**Atp6v1g1 (V-type proton ATPase subunit G), Rattus norvegicus**

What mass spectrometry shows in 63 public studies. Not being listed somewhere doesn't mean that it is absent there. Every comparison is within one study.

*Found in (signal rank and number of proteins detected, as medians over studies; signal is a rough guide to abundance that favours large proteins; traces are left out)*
* kidney tubules — no. 120 of 5900 (1 study)
* kidney — no. 400 of 6200 (4 studies, 190 to 650)
* cultured neuronal cells — no. 450 of 6300 (1 study)
* glomerulus — no. 630 of 6200 (1 study)
* retina — no. 170 of 350 (1 study)
* submandibular gland — no. 900 of 4700 (1 study)
* bone marrow mesenchymal stromal cells — no. 1200 of 7300 (1 study)
* INS-1E cells — no. 1200 of 6300 (2 studies, 900 to 1500)
* PC12 cells — no. 970 of 3700 (2 studies, 590 to 1400)
* cerebellum molecular layer — no. 1100 of 5100 (1 study)
* hippocampus — no. 1000 of 4200 (8 studies, middle half 740 to 2100)
* cardiomyocytes — no. 1100 of 4000 (3 studies, 640 to 3300)
* cerebral cortex — no. 1200 of 3900 (1 study)
* lung — no. 1600 of 7600 (2 studies, 1500 to 1800)
* cortical neurons — no. 1100 of 3300 (2 studies, 900 to 1300)
* cerebellar white matter — no. 1300 of 4900 (1 study)
* primary hepatocytes — no. 900 of 2200 (1 study)
* spermatids — no. 1300 of 4200 (1 study)
* cardiac fibroblasts — no. 1100 of 2800 (1 study)
* urine — no. 890 of 1900 (1 study)
* visual cortex — no. 950 of 1900 (1 study)
* spermatocytes — no. 1400 of 4300 (1 study)
* Sertoli cells — no. 1500 of 4400 (1 study)
* atrial cardiomyocytes — no. 1500 of 4400 (1 study)
* primitive heart tube — no. 2100 of 7100 (1 study)
* brain — no. 1400 of 3000 (4 studies, 1100 to 1800)
* testis — no. 1600 of 4400 (2 studies, 1500 to 1800)
* heart primordium — no. 2200 of 7200 (1 study)
* heart — no. 1500 of 3300 (6 studies, 810 to 1800)
* spinal dorsal horn — no. 1100 of 1700 (1 study)
* neocortex — no. 1600 of 3300 (1 study)
* colon — no. 1200 of 1800 (1 study)
* trigeminal ganglion — no. 2000 of 4800 (1 study)
* medial amygdala — no. 2100 of 4500 (1 study)
* liver — no. 2100 of 3900 (4 studies, 1600 to 2500)
* R28 cells — no. 2200 of 4200 (1 study)
* ovary — no. 1700 of 2400 (1 study)
* spinal cord — no. 2800 of 6700 (2 studies, 2300 to 3300)
* INS-1 cells — no. 2800 of 5000 (1 study)
* right atrium — no. 3000 of 5700 (1 study)
* astrocytes — no. 2500 of 3700 (1 study)
* left ventricle — no. 3000 of 5400 (1 study)
* left atrium — no. 3300 of 5600 (1 study)
* right ventricle — no. 3400 of 5300 (1 study)
* frontal cortex — no. 3300 of 4800 (1 study)
* neurointermediate lobe of pituitary — no. 4200 of 7400 (2 studies, 4200 to 4300)

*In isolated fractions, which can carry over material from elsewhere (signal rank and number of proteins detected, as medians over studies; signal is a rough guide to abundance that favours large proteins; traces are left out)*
* brain, synaptic vesicles — no. 190 of 2300 (2 studies, 140 to 240)
* INS-1E cells, cytoplasm — no. 540 of 6800 (1 study)
* INS-1E cells, membranes — no. 1500 of 9300 (1 study)
* INS-1E cells, nucleus — no. 1600 of 9300 (1 study)

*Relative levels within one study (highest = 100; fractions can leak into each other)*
* kidney 100, testis 21, lung 20, skeletal muscle 5
* kidney 100, brain 28, testis 20, liver 11
* fractions of INS-1E cells: cytoplasm 100, whole 44, nucleus 29, membranes 24

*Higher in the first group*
* liver microsomal fraction of adult male Wistar rats | amphetamine (4 mg/kg daily, 10 days) vs saline control | 2.1× (n=3)

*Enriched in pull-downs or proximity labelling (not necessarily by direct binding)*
* anti-AKAP2 immunoprecipitations from primary rat cardiac fibroblasts | AKAP2 immunoprecipitation vs control IgG | 84× (n=3)

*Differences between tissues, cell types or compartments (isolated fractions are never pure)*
* Rattus norvegicus | brain vs liver | 2.4× higher (n=3)
* femoral bone tissue of rats | defect callus with scaffold vs contralateral bone, non-diabetic rats, 21 days | 1.6× higher (n=4)
* femoral bone tissue of rats | defect callus with scaffold vs contralateral bone, diabetic rats, 21 days | 1.7× higher (n=4)
* Rattus norvegicus INS-1E cells | cytoplasm vs total lysate | 1.8× higher (n=3)
* Rattus norvegicus INS-1E cells | membrane fraction vs total lysate | 2.3× lower (n=3)
* Rattus norvegicus INS-1E cells | nucleus vs total lysate | 1.6× lower (n=3)
* Rattus norvegicus | kidney vs liver | 8.7× higher (n=3)
* Rattus norvegicus | tubules vs glomeruli, after ex vivo perifusion | 7.3× higher (n=3)
* Rattus norvegicus | lung vs kidney | 5.3× lower (n=4)
* Rattus norvegicus | leg muscle vs kidney | 19× lower (n=4)
* Rattus norvegicus | testis vs kidney | 4.7× lower (n=4)
* Rattus norvegicus | testis vs liver | 1.7× higher (n=3)